# SPARC (Sparc), Mesocricetus auratus

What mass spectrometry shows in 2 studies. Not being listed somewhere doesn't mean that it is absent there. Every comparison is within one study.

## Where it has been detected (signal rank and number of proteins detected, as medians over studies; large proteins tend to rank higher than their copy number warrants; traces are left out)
• BHK-21 cells  rank 880 of 7000 (1 study)
• inferior colliculus  rank 1900 of 5000 (1 study)

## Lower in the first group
• 4 °C cold exposure vs 37 °C, in hamster BHK-21 fibroblast cells: 1.7× (n=4)